Proteins in decellularized extracellular matrix from normal human cerebellum [1-195 of 390]

Normal human cerebellum was decellularized with sequential Triton X-100 and deoxycholate treatments, and the enriched extracellular matrix was analysed by label-free proteomics. It serves as the normal counterpart for medulloblastoma, a tumour that arises in the cerebellum.

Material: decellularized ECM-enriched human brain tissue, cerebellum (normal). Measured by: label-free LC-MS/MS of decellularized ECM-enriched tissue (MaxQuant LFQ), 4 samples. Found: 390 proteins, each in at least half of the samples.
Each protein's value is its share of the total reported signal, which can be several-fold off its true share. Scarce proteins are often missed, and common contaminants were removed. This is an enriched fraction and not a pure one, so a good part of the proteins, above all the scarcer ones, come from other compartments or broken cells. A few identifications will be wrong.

| Rank | Gene | Protein | Amount (%) | Found in | Known location |
| --- | --- | --- | --- | --- | --- |
| 1 | PLP1 | Myelin proteolipid protein | 16 | 4/4 | cell membrane and myelin membrane |
| 2 | COL1A2 | Collagen alpha-2(I) chain | 6.8 | 4/4 | secreted and extracellular space |
| 3 | COL4A2 | Collagen alpha-2(IV) chain | 5.1 | 4/4 | secreted and extracellular space |
| 4 | COL6A1 | Collagen alpha-1(VI) chain | 4.8 | 4/4 | secreted and extracellular space |
| 5 | VIM | Vimentin | 4.3 | 4/4 | cytoplasm and cytoskeleton |
| 6 | COL6A3 | Collagen alpha-3(VI) chain | 4.2 | 4/4 | secreted and extracellular space |
| 7 | TUBA1B | Tubulin alpha-1B chain | 4.1 | 4/4 | cytoplasm and cytoskeleton |
| 8 | LAMC1 | Laminin subunit gamma-1 | 3.6 | 4/4 | secreted and extracellular space |
| 9 | LAMB2 | Laminin subunit beta-2 | 3.3 | 4/4 | secreted and extracellular space |
| 10 | HSPG2 | Basement membrane-specific heparan sulfate proteoglycan core protein | 3.3 | 4/4 | secreted and extracellular space |
| 11 | COL4A1 | Collagen alpha-1(IV) chain | 3 | 4/4 | secreted and extracellular space |
| 12 | COL1A1 | Collagen alpha-1(I) chain | 2.5 | 4/4 | secreted and extracellular space |
| 13 | COL6A2 | Collagen alpha-2(VI) chain | 2.4 | 4/4 | secreted and extracellular space |
| 14 | FBN1 | Fibrillin-1 | 2.1 | 4/4 | secreted and extracellular space |
| 15 | LAMA5 | Laminin subunit alpha-5 | 2 | 4/4 | secreted and extracellular space |
| 16 | GFAP | Glial fibrillary acidic protein | 1.5 | 4/4 | cytoplasm |
| 17 | TUBB4B | Tubulin beta-4B chain | 1.4 | 4/4 | cytoplasm and cytoskeleton |
| 18 | TINAGL1 | Tubulointerstitial nephritis antigen-like | 1.3 | 4/4 | secreted |
| 19 | LAMA2 | Laminin subunit alpha-2 | 1.3 | 4/4 | secreted and extracellular space |
| 20 | ACTG1 | Actin, cytoplasmic 2 | 1.2 | 4/4 | cytoplasm and cytoskeleton |
| 21 | FGB | Fibrinogen beta chain | 0.97 | 4/4 | secreted |
| 22 | FN1 | Fibronectin | 0.86 | 4/4 | secreted and extracellular space |
| 23 | H4C1 | Histone H4 | 0.82 | 4/4 | nucleus and chromosome |
| 24 | H1-2 | Histone H1.2 | 0.8 | 4/4 | nucleus and chromosome |
| 25 | EEF1A1P5/EEF1A1 | Putative elongation factor 1-alpha-like 3 | 0.79 | 4/4 | cytoplasm |
| 26 | FGG | Fibrinogen gamma chain | 0.78 | 4/4 | secreted |
| 27 | TGM2 | Protein-glutamine gamma-glutamyltransferase 2 | 0.68 | 4/4 | cytoplasm and cytosol |
| 28 | PLEC | Plectin | 0.61 | 4/4 | cytoplasm and cytoskeleton |
| 29 | MBP | Myelin basic protein | 0.58 | 4/4 | myelin membrane and nucleus |
| 30 | FGA | Fibrinogen alpha chain | 0.51 | 4/4 | secreted |
| 31 | TUBB | Tubulin beta chain | 0.46 | 4/4 | cytoplasm and cytoskeleton |
| 32 | CLU | Clusterin | 0.41 | 4/4 | secreted and cytoplasm |
| 33 | CNP | 2',3'-cyclic-nucleotide 3'-phosphodiesterase | 0.39 | 4/4 | membrane and melanosome |
| 34 | CLDN11 | Claudin-11 | 0.38 | 4/4 | cell junction and tight junction |
| 35 | HNRNPA2B1 | Heterogeneous nuclear ribonucleoproteins A2/B1 | 0.38 | 4/4 | nucleus and nucleoplasm |
| 36 | NID1 | Nidogen-1 | 0.37 | 4/4 | secreted and extracellular space |
| 37 | MOG | Myelin-oligodendrocyte glycoprotein | 0.35 | 4/4 | cell membrane |
| 38 | HSP90AB1 | Heat shock protein HSP 90-beta | 0.33 | 4/4 | cytoplasm and melanosome |
| 39 | CKB | Creatine kinase B-type | 0.32 | 4/4 | cytoplasm and cytosol |
| 40 | H2BC13/H2BC14/H2BC15/… | Histone H2B type 1-L | 0.32 | 3/4 | nucleus and chromosome |
| 41 | HBB | Hemoglobin subunit beta | 0.3 | 4/4 |  |
| 42 | AGRN | Agrin | 0.27 | 4/4 | secreted and extracellular space |
| 43 | PKM | Pyruvate kinase PKM | 0.27 | 4/4 | cytoplasm and nucleus |
| 44 | DPYSL2 | Dihydropyrimidinase-related protein 2 | 0.26 | 4/4 | cytoplasm and cytosol |
| 45 | H2AC14/H2AC12/H2AJ/… | Histone H2A type 1-J | 0.26 | 4/4 | nucleus and chromosome |
| 46 | ATP5F1A | ATP synthase F(1) complex subunit alpha, mitochondrial | 0.26 | 4/4 | mitochondrion and cell membrane |
| 47 | SPTBN1 | Spectrin beta chain, non-erythrocytic 1 | 0.24 | 4/4 | cytoplasm and cytoskeleton |
| 48 | SLC4A1 | Band 3 anion transport protein | 0.24 | 4/4 | cell membrane and basolateral cell membrane |
| 49 | HNRNPK | Heterogeneous nuclear ribonucleoprotein K | 0.24 | 4/4 | cytoplasm and nucleus |
| 50 | NEFL | Neurofilament light polypeptide | 0.23 | 4/4 | cell projection and axon |
| 51 | COL12A1 | Collagen alpha-1(XII) chain | 0.23 | 4/4 | secreted and extracellular space |
| 52 | CAV1 | Caveolin-1 | 0.23 | 4/4 | Golgi and cell membrane |
| 53 | FLNA | Filamin-A | 0.2 | 4/4 | cytoplasm and cell cortex |
| 54 | TUBA1A/TUBA3E | Tubulin alpha-1A chain | 0.2 | 4/4 | cytoplasm and cytoskeleton |
| 55 | GNAI2 | Guanine nucleotide-binding protein G(i) subunit alpha-2 | 0.2 | 4/4 | cytoplasm and cytoskeleton |
| 56 | CAVIN1 | Caveolae-associated protein 1 | 0.19 | 4/4 | membrane and caveola |
| 57 | NEFM | Neurofilament medium polypeptide | 0.19 | 4/4 | cytoplasm and cytoskeleton |
| 58 | SYN1 | Synapsin-1 | 0.18 | 4/4 | synapse and Golgi |
| 59 | YWHAZ | 14-3-3 protein zeta/delta | 0.17 | 4/4 | cytoplasm and melanosome |
| 60 | UBA52/RPS27A/UBB/… | Ubiquitin-ribosomal protein eL40 fusion protein | 0.16 | 4/4 | cytoplasm and nucleus |
| 61 | PSAP | Prosaposin | 0.15 | 3/4 | lysosome and secreted |
| 62 | PTGDS | Prostaglandin-H2 D-isomerase | 0.15 | 4/4 | rough endoplasmic reticulum and nucleus |
| 63 | DYNC1H1 | Cytoplasmic dynein 1 heavy chain 1 | 0.13 | 4/4 | cytoplasm and cytoskeleton |
| 64 | ACTN1 | Alpha-actinin-1 | 0.13 | 4/4 | cytoplasm and cytoskeleton |
| 65 | ATP5F1B | ATP synthase F(1) complex subunit beta, mitochondrial | 0.13 | 4/4 | mitochondrion |
| 66 | TUFM | Elongation factor Tu, mitochondrial | 0.13 | 4/4 | mitochondrion |
| 67 | VDAC2 | Non-selective voltage-gated ion channel VDAC2 | 0.12 | 4/4 | mitochondrion and membrane |
| 68 | HNRNPU | Heterogeneous nuclear ribonucleoprotein U | 0.12 | 4/4 | nucleus and chromosome |
| 69 | EPDR1 | Mammalian ependymin-related protein 1 | 0.11 | 4/4 | lysosome and secreted |
| 70 | NID2 | Nidogen-2 | 0.11 | 4/4 | secreted and extracellular space |
| 71 | TUBB4A | Tubulin beta-4A chain | 0.11 | 4/4 | cytoplasm and cytoskeleton |
| 72 | SPTAN1 | Spectrin alpha chain, non-erythrocytic 1 | 0.11 | 4/4 | cytoplasm and cytoskeleton |
| 73 | FTH1 | Ferritin heavy chain | 0.11 | 3/4 | cytoplasm and lysosome |
| 74 | CRYAB | Alpha-crystallin B chain | 0.11 | 4/4 | cytoplasm and nucleus |
| 75 | RPL27A | Large ribosomal subunit protein uL15 | 0.11 | 4/4 | cytoplasm |
| 76 | LAMB1 | Laminin subunit beta-1 | 0.11 | 4/4 | secreted and extracellular space |
| 77 | PFKM | ATP-dependent 6-phosphofructokinase, muscle type | 0.1 | 3/4 | cytoplasm |
| 78 | TUBA4A | Tubulin alpha-4A chain | 0.1 | 4/4 | cytoplasm and cytoskeleton |
| 79 | RPS8 | Small ribosomal subunit protein eS8 | 0.1 | 4/4 | cytoplasm and membrane |
| 80 | HAPLN2 | Hyaluronan and proteoglycan link protein 2 | 0.1 | 3/4 | secreted and extracellular space |
| 81 | TLN1 | Talin-1 | 0.099 | 4/4 | cell projection and ruffle membrane |
| 82 | CAVIN2 | Caveolae-associated protein 2 | 0.097 | 4/4 | cytoplasm and cytosol |
| 83 | CLTC | Clathrin heavy chain 1 | 0.096 | 4/4 | cytoplasmic vesicle membrane and membrane |
| 84 | MYH9 | Myosin-9 | 0.094 | 4/4 | cytoplasm and cytoskeleton |
| 85 | TUBB2A | Tubulin beta-2A chain | 0.09 | 4/4 | cytoplasm and cytoskeleton |
| 86 | PDXK | Pyridoxal kinase | 0.089 | 3/4 | cytoplasm and cytosol |
| 87 | INA | Alpha-internexin | 0.089 | 4/4 |  |
| 88 | SLC25A4 | ADP/ATP translocase 1 | 0.086 | 4/4 | mitochondrion and membrane |
| 89 | CFL1 | Cofilin-1 | 0.086 | 4/4 | nucleus and cytoplasm |
| 90 | RPL18 | Large ribosomal subunit protein eL18 | 0.086 | 4/4 | cytoplasm and cytosol |
| 91 | FUS | RNA-binding protein FUS | 0.085 | 4/4 | nucleus |
| 92 | HNRNPH1 | Heterogeneous nuclear ribonucleoprotein H | 0.084 | 4/4 | nucleus and nucleoplasm |
| 93 | ACTA1/ACTC1/ACTA2/… | Actin, alpha skeletal muscle | 0.082 | 4/4 | cytoplasm and cytoskeleton |
| 94 | TNS1 | Tensin-1 | 0.082 | 4/4 | cell surface and cell junction |
| 95 | GNB2 | Guanine nucleotide-binding protein G(I)/G(S)/G(T) subunit beta-2 | 0.081 | 4/4 | cytoplasm and perinuclear region |
| 96 | NAMPT | Nicotinamide phosphoribosyltransferase | 0.079 | 4/4 | nucleus and cytoplasm |
| 97 | SAMHD1 | Deoxynucleoside triphosphate triphosphohydrolase SAMHD1 | 0.075 | 4/4 | nucleus and chromosome |
| 98 | ATP1A1 | Sodium/potassium-transporting ATPase subunit alpha-1 | 0.074 | 4/4 | cell membrane and basolateral cell membrane |
| 99 | SH3GL2 | Endophilin-A1 | 0.074 | 4/4 | cytoplasm and membrane |
| 100 | HSPA8 | Heat shock cognate 71 kDa protein | 0.074 | 4/4 | cytoplasm and melanosome |
| 101 | HNRNPA3 | Heterogeneous nuclear ribonucleoprotein A3 | 0.072 | 4/4 | nucleus |
| 102 | HSPB1 | Heat shock protein beta-1 | 0.071 | 4/4 | cytoplasm and nucleus |
| 103 | SEPTIN7 | Septin-7 | 0.071 | 4/4 | cytoplasm and chromosome |
| 104 | GAPDH | Glyceraldehyde-3-phosphate dehydrogenase | 0.069 | 4/4 | cytoplasm and cytosol |
| 105 | PFKL | ATP-dependent 6-phosphofructokinase, liver type | 0.068 | 4/4 | cytoplasm |
| 106 | SLC2A1 | Solute carrier family 2, facilitated glucose transporter member 1 | 0.068 | 4/4 | cell membrane and melanosome |
| 107 | MYO1C | Unconventional myosin-Ic | 0.067 | 4/4 | cytoplasm and nucleus |
| 108 | YWHAB | 14-3-3 protein beta/alpha | 0.066 | 4/4 | cytoplasm and melanosome |
| 109 | COL3A1 | Collagen alpha-1(III) chain | 0.066 | 2/4 | secreted and extracellular space |
| 110 | YWHAE | 14-3-3 protein epsilon | 0.065 | 4/4 | nucleus and cytoplasm |
| 111 | DNM2 | Dynamin-2 | 0.063 | 3/4 | cytoplasm and cytoskeleton |
| 112 | PCBP1 | Poly(rC)-binding protein 1 | 0.063 | 4/4 | nucleus and cytoplasm |
| 113 | NES | Nestin | 0.063 | 4/4 |  |
| 114 | BGN | Biglycan | 0.06 | 4/4 | secreted and extracellular space |
| 115 | RAN | GTP-binding nuclear protein Ran | 0.059 | 4/4 | nucleus and cytoplasm |
| 116 | STOM | Stomatin | 0.058 | 4/4 | cell membrane and cytoplasm |
| 117 | ATP2A2 | Sarcoplasmic/endoplasmic reticulum calcium ATPase 2 | 0.058 | 4/4 | endoplasmic reticulum and sarcoplasmic reticulum membrane |
| 118 | CD81 | CD81 antigen | 0.058 | 4/4 | cell membrane and basolateral cell membrane |
| 119 | COL4A4 | Collagen alpha-4(IV) chain | 0.057 | 4/4 | secreted and extracellular space |
| 120 | VDAC1 | Non-selective voltage-gated ion channel VDAC1 | 0.057 | 4/4 | mitochondrion and cell membrane |
| 121 | EMILIN1 | EMILIN-1 | 0.056 | 4/4 | secreted and extracellular space |
| 122 | EEF2 | Elongation factor 2 | 0.055 | 4/4 | cytoplasm and nucleus |
| 123 | H1-0 | Histone H1.0 | 0.055 | 4/4 | nucleus and chromosome |
| 124 | HNRNPA0 | Heterogeneous nuclear ribonucleoprotein A0 | 0.054 | 4/4 | nucleus |
| 125 | CANX | Calnexin | 0.053 | 4/4 | endoplasmic reticulum and mitochondrion |
| 126 | DDX17 | Probable ATP-dependent RNA helicase DDX17 | 0.053 | 4/4 | nucleus and nucleolus |
| 127 | ATP1A2 | Sodium/potassium-transporting ATPase subunit alpha-2 | 0.053 | 3/4 | membrane and cell membrane |
| 128 | RPL6 | Large ribosomal subunit protein eL6 | 0.051 | 3/4 | cytoplasm and cytosol |
| 129 | GNAO1 | Guanine nucleotide-binding protein G(o) subunit alpha | 0.051 | 3/4 | cell membrane and membrane |
| 130 | CRIP2 | Cysteine-rich protein 2 | 0.05 | 3/4 |  |
| 131 | LAMA4 | Laminin subunit alpha-4 | 0.05 | 4/4 | secreted and extracellular space |
| 132 | SRSF7 | Serine/arginine-rich splicing factor 7 | 0.05 | 4/4 | nucleus and cytoplasm |
| 133 | ANXA1 | Annexin A1 | 0.049 | 4/4 | nucleus and cytoplasm |
| 134 | TGFBI | Transforming growth factor-beta-induced protein ig-h3 | 0.048 | 4/4 | secreted and extracellular space |
| 135 | GIMAP1 | GTPase IMAP family member 1 | 0.048 | 2/4 | endoplasmic reticulum and Golgi |
| 136 | YWHAG | 14-3-3 protein gamma | 0.047 | 4/4 | cytoplasm and cytosol |
| 137 | FSCN1 | Fascin | 0.047 | 4/4 | cytoplasm and cytosol |
| 138 | WDR1 | WD repeat-containing protein 1 | 0.046 | 2/4 | cytoplasm and cytoskeleton |
| 139 | YWHAQ | 14-3-3 protein theta | 0.046 | 4/4 | cytoplasm |
| 140 | TUBB3 | Tubulin beta-3 chain | 0.046 | 4/4 | cytoplasm and cytoskeleton |
| 141 | NEFH | Neurofilament heavy polypeptide | 0.044 | 4/4 | cytoplasm and cytoskeleton |
| 142 | HSPA12B | Heat shock 70 kDa protein 12B | 0.044 | 3/4 |  |
| 143 | HBA1 | Hemoglobin subunit alpha | 0.043 | 4/4 |  |
| 144 | VWF | von Willebrand factor | 0.043 | 4/4 | secreted and extracellular space |
| 145 | ESYT1 | Extended synaptotagmin-1 | 0.043 | 4/4 | endoplasmic reticulum and cell membrane |
| 146 | FTL | Ferritin light chain | 0.042 | 3/4 | cytoplasmic vesicle and autophagosome |
| 147 | PPIA | Peptidyl-prolyl cis-trans isomerase A | 0.042 | 4/4 | cytoplasm and secreted |
| 148 | MACROH2A1 | Core histone macro-H2A.1 | 0.041 | 4/4 | nucleus and chromosome |
| 149 | HNRNPM | Heterogeneous nuclear ribonucleoprotein M | 0.041 | 4/4 | nucleus and nucleolus |
| 150 | HNRNPA1/HNRNPA1L2 | Heterogeneous nuclear ribonucleoprotein A1 | 0.04 | 3/4 | nucleus and cytoplasm |
| 151 | EHD2 | EH domain-containing protein 2 | 0.04 | 3/4 | cell membrane and membrane |
| 152 | TJP1 | Tight junction protein 1 | 0.039 | 3/4 | cell membrane and cell junction |
| 153 | PYGB | Glycogen phosphorylase, brain form | 0.039 | 4/4 |  |
| 154 | SFPQ | Splicing factor, proline- and glutamine-rich | 0.038 | 3/4 | nucleus and cytoplasm |
| 155 | SLC25A6 | ADP/ATP translocase 3 | 0.038 | 4/4 | mitochondrion and membrane |
| 156 | GNB1 | Guanine nucleotide-binding protein G(I)/G(S)/G(T) subunit beta-1 | 0.038 | 3/4 |  |
| 157 | PTGES3 | Prostaglandin E synthase 3 | 0.038 | 3/4 | cytoplasm |
| 158 | IDH2 | Isocitrate dehydrogenase [NADP], mitochondrial | 0.037 | 4/4 | mitochondrion |
| 159 | SRSF1 | Serine/arginine-rich splicing factor 1 | 0.037 | 4/4 | cytoplasm and nucleus |
| 160 | PLEKHB1 | Pleckstrin homology domain-containing family B member 1 | 0.037 | 4/4 | membrane and cytoplasm |
| 161 | PURA | Transcriptional activator protein Pur-alpha | 0.037 | 3/4 | nucleus |
| 162 | CBR1 | Carbonyl reductase [NADPH] 1 | 0.035 | 4/4 | cytoplasm |
| 163 | SLC25A3 | Solute carrier family 25 member 3 | 0.035 | 3/4 | mitochondrion |
| 164 | RPL4 | Large ribosomal subunit protein uL4 | 0.035 | 3/4 | cytoplasm |
| 165 | HK1 | Hexokinase-1 | 0.034 | 4/4 | mitochondrion and cytoplasm |
| 166 | UQCRC2 | Cytochrome b-c1 complex subunit 2, mitochondrial | 0.034 | 4/4 | mitochondrion |
| 167 | NDUFA4 | Cytochrome c oxidase subunit NDUFA4 | 0.034 | 3/4 | mitochondrion |
| 168 | RAB10 | Ras-related protein Rab-10 | 0.033 | 4/4 | cytoplasmic vesicle membrane and Golgi |
| 169 | PCBP2/PCBP3 | Poly(rC)-binding protein 2 | 0.033 | 3/4 | nucleus and cytoplasm |
| 170 | EIF4A2 | Eukaryotic initiation factor 4A-II | 0.033 | 3/4 |  |
| 171 | SEPTIN2 | Septin-2 | 0.032 | 4/4 | cytoplasm and cytoskeleton |
| 172 | DHX9 | ATP-dependent RNA helicase A | 0.032 | 3/4 | nucleus and nucleoplasm |
| 173 | VDAC3 | Non-selective voltage-gated ion channel VDAC3 | 0.031 | 4/4 | mitochondrion and membrane |
| 174 | MSN | Moesin | 0.031 | 4/4 | cell membrane and cytoplasm |
| 175 | HNRNPD | Heterogeneous nuclear ribonucleoprotein D0 | 0.031 | 3/4 | nucleus and cytoplasm |
| 176 | COL18A1 | Collagen alpha-1(XVIII) chain | 0.03 | 3/4 | secreted and extracellular space |
| 177 | RPS16 | Small ribosomal subunit protein uS9 | 0.03 | 3/4 | cytoplasm and nucleus |
| 178 | CAMK2D | Calcium/calmodulin-dependent protein kinase type II subunit delta | 0.029 | 4/4 | cell membrane and sarcolemma |
| 179 | SLC1A3 | Excitatory amino acid transporter 1 | 0.029 | 4/4 | cell membrane |
| 180 | TKT | Transketolase | 0.028 | 3/4 |  |
| 181 | CKMT1A | Creatine kinase U-type, mitochondrial | 0.028 | 4/4 | mitochondrion |
| 182 | FASN | Fatty acid synthase | 0.028 | 4/4 | cytoplasm and melanosome |
| 183 | DSTN | Destrin | 0.027 | 2/4 |  |
| 184 | CLDN5 | Claudin-5 | 0.027 | 3/4 | cell junction and tight junction |
| 185 | AKR1C1/AKR1C2 | Aldo-keto reductase family 1 member C1 | 0.027 | 4/4 | cytoplasm and cytosol |
| 186 | STXBP1 | Syntaxin-binding protein 1 | 0.026 | 4/4 | cytoplasm and cytosol |
| 187 | YWHAH | 14-3-3 protein eta | 0.026 | 4/4 |  |
| 188 | GLUD1/GLUD2 | Glutamate dehydrogenase 1, mitochondrial | 0.026 | 4/4 | mitochondrion and endoplasmic reticulum |
| 189 | XRCC6 | X-ray repair cross-complementing protein 6 | 0.025 | 4/4 | nucleus and chromosome |
| 190 | HSPA1B/HSPA1A | Heat shock 70 kDa protein 1B | 0.025 | 4/4 | cytoplasm and cytoskeleton |
| 191 | MYO5A | Unconventional myosin-Va | 0.025 | 3/4 |  |
| 192 | CTNNB1 | Catenin beta-1 | 0.025 | 3/4 | cytoplasm and nucleus |
| 193 | ARHGAP1 | Rho GTPase-activating protein 1 | 0.025 | 4/4 | cytoplasm |
| 194 | DDX39B | Spliceosome RNA helicase DDX39B | 0.025 | 4/4 | nucleus and cytoplasm |
| 195 | UTRN | Utrophin | 0.025 | 3/4 | postsynaptic cell membrane and cytoplasm |

Myelin proteolipid protein ranks first. Fibrillar and microfibrillar collagens (I and VI) and fibrillin-1 stand out alongside basement-membrane collagen IV, laminins and perlecan. Histones and fibrinogen chains show that some nuclear and blood-derived material survives decellularization.